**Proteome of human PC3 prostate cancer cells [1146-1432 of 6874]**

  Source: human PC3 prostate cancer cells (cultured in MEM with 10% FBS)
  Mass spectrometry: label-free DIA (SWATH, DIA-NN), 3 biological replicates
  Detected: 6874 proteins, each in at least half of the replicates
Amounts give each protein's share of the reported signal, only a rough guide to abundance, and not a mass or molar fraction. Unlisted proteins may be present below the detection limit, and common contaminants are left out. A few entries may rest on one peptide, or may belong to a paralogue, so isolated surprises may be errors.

NAT10: 0.015%; ECI2: 0.015%; NUDT5: 0.015%; CNIH4: 0.015%; SAMHD1: 0.015%; BROX: 0.015%; RAP1B: 0.015%; ATP5IF1: 0.015%; CNDP2: 0.015%; PSMD4: 0.015%; NDUFA13: 0.015%; NDUFV2: 0.015%; MOGS: 0.015%; SRP68: 0.015%; VMP1: 0.015%; SCAMP3: 0.015%; PLD3: 0.015%; PON2: 0.015%; ISOC2: 0.015%; TTN: 0.015%; CAMK2D: 0.015%; YRDC: 0.015%; ME1: 0.015%; ATXN2L: 0.015%; PPIE: 0.015%; MAP2K1: 0.015%; TMEM14C: 0.015%; CBARP: 0.015%; TMEM33: 0.015%; OSBP: 0.015%.
RBM25: 0.015%; HACD3: 0.015%; TP53I3: 0.015%; ROCK2: 0.015%; PPCS: 0.015%; RRAS: 0.015%; CAPS: 0.015%; SEC11A: 0.015%; GLRX: 0.015%; PTPN1: 0.015%; MTARC1: 0.015%; CELF1: 0.015%; POR: 0.015%; SORD: 0.015%; ERP44: 0.015%; ABCF1: 0.015%; PDAP1: 0.015%; ENAH: 0.015%; HIBCH: 0.015%; TMX3: 0.015%; SRPRA: 0.015%; MAP1LC3B2/MAP1LC3B: 0.014%; HSPBP1: 0.014%; FDXR: 0.014%; CYB5A: 0.014%; ATP6V1B2: 0.014%; AP2S1: 0.014%; ATP13A1: 0.014%; MYG1: 0.014%; AFG3L2: 0.014%.
NSUN2: 0.014%; WDR77: 0.014%; TUT4: 0.014%; FHL2: 0.014%; PHF5A: 0.014%; PCYT1A: 0.014%; DAD1: 0.014%; RPRD1B: 0.014%; COPE: 0.014%; GRHPR: 0.014%; PRPS1: 0.014%; RBM8A: 0.014%; DEK: 0.014%; AKAP12: 0.014%; LUZP1: 0.014%; SYVN1: 0.014%; TIMM44: 0.014%; ADPRS: 0.014%; PODXL: 0.014%; LACTB2: 0.014%; ZNF207: 0.014%; TKFC: 0.014%; STXBP2: 0.014%; DDX19A: 0.014%; SYAP1: 0.014%; DYNLRB1: 0.014%; SLC35B2: 0.014%; TOMM40: 0.014%; RNPEP: 0.014%; APOOL: 0.014%.
UBA2: 0.014%; BAZ1A: 0.014%; SF3A3: 0.014%; NANS: 0.014%; AGPAT3: 0.014%; TMED7: 0.014%; TAP1: 0.014%; TSN: 0.014%; AP1G1: 0.014%; IDH3A: 0.014%; SGPL1: 0.014%; UQCRFS1: 0.014%; GABARAPL2: 0.014%; MOB1B/MOB1A: 0.014%; YES1: 0.014%; NCLN: 0.014%; ABCF2: 0.014%; PSPH: 0.014%; CLASP1: 0.014%; LSM6: 0.014%; MAT2B: 0.014%; HUWE1: 0.014%; NRBP1: 0.014%; ACOT1: 0.014%; CLTB: 0.014%; JUP: 0.014%; DCPS: 0.014%; ADSS2: 0.014%; GTF2H3: 0.014%; MCM7: 0.014%.
VTA1: 0.014%; UFD1: 0.014%; SNRNP200: 0.014%; TM9SF2: 0.014%; KLC1: 0.014%; EMC1: 0.014%; PYCR2: 0.014%; FAM98B: 0.014%; ZFYVE1: 0.014%; SQOR: 0.014%; GNPNAT1: 0.014%; RPP38: 0.014%; ZRANB2: 0.014%; CDC5L: 0.014%; UGGT1: 0.013%; TRIM29: 0.013%; NHERF1: 0.013%; ACBD3: 0.013%; APEX1: 0.013%; RBM39: 0.013%; NDRG3: 0.013%; EFHD2: 0.013%; NDUFA8: 0.013%; PEX11B: 0.013%; PGAM5: 0.013%; RRM1: 0.013%; RBM14: 0.013%; PSPC1: 0.013%; CAPZA2: 0.013%; VAC14: 0.013%.
PPM1G: 0.013%; BCL2L1: 0.013%; RABIF: 0.013%; TRA2B: 0.013%; COMT: 0.013%; VPS51: 0.013%; TRIQK: 0.013%; SRSF9: 0.013%; ATOX1: 0.013%; XPOT: 0.013%; FABP4: 0.013%; GPS1: 0.013%; C1QBP: 0.013%; TARDBP: 0.013%; RPLP1: 0.013%; RETSAT: 0.013%; EIF2B4: 0.013%; NRAS: 0.013%; ILK: 0.013%; NDUFS2: 0.013%; SF3A1: 0.013%; RAB2A: 0.013%; PMVK: 0.013%; NUDCD1: 0.013%; ABHD10: 0.013%; SNTB2: 0.013%; RO60: 0.013%; GLS: 0.013%; RHEB: 0.013%; ZNRD2: 0.013%.
PNPLA6: 0.013%; NDUFA4: 0.013%; UFC1: 0.013%; PDK3: 0.013%; CHMP1B: 0.013%; ACP6: 0.013%; GNA11: 0.013%; SRA1: 0.013%; SLC12A9: 0.013%; ETHE1: 0.013%; GALK1: 0.013%; DNM1L: 0.013%; MTAP: 0.013%; ILVBL: 0.013%; FLII: 0.013%; HSPG2: 0.013%; CKB: 0.013%; LMO7: 0.013%; MAGED2: 0.013%; PSMF1: 0.013%; DIABLO: 0.013%; SLC30A7: 0.013%; PLBD2: 0.013%; TBC1D23: 0.013%; ADAR: 0.013%; NDUFC2: 0.013%; CD44: 0.013%; GM2A: 0.013%; LIMA1: 0.013%; TBCB: 0.013%.
PNPT1: 0.013%; PMPCB: 0.013%; HNRNPUL1: 0.013%; AP3B1: 0.013%; OTULINL: 0.012%; CTSZ: 0.012%; CAMSAP2: 0.012%; ERLIN2: 0.012%; EIF2B5: 0.012%; TOMM20: 0.012%; GTF3C5: 0.012%; RPS6KB1: 0.012%; MAGT1: 0.012%; VAPB: 0.012%; ATP1B3: 0.012%; RBBP9: 0.012%; NME3: 0.012%; WBP2: 0.012%; LMNB2: 0.012%; SLC3A2: 0.012%; NAA10: 0.012%; OCIAD1: 0.012%; RSU1: 0.012%; FLNC: 0.012%; TCERG1: 0.012%; PDLIM5: 0.012%; MTCH1: 0.012%; NDUFB10: 0.012%; SERPINE2: 0.012%; ECI1: 0.012%.
EIF3H: 0.012%; IRF3: 0.012%; SDF4: 0.012%; EML4: 0.012%; LSM8: 0.012%; NIPSNAP3A: 0.012%; DNAJA1: 0.012%; DNAJC3: 0.012%; SUCLG2: 0.012%; CDK11B: 0.012%; SAMM50: 0.012%; GBA1: 0.012%; ATXN10: 0.012%; SMU1: 0.012%; ASAH1: 0.012%; GMDS: 0.012%; UBE2C: 0.012%; HDAC1: 0.012%; MYBBP1A: 0.012%; ACOT13: 0.012%; DCTN1: 0.012%; ERGIC2: 0.012%; CISD2: 0.012%; GALE: 0.012%; ATP1B1: 0.012%; TUBA1A: 0.012%; MON2: 0.012%; LSM2: 0.012%; CKMT1A: 0.012%; EIF1AY/EIF1AX: 0.012%.
PPP6R3: 0.012%; NRDC: 0.012%; NUP155: 0.012%; STK24: 0.012%; PRPF31: 0.012%; ARL2: 0.012%; GRSF1: 0.012%; TTC13: 0.012%; TPMT: 0.012%; NEDD8: 0.012%; CEPT1: 0.012%; GYG1: 0.012%; AGO2: 0.012%; SRSF5: 0.012%; TIA1: 0.012%; TMX2: 0.012%; SF1: 0.012%.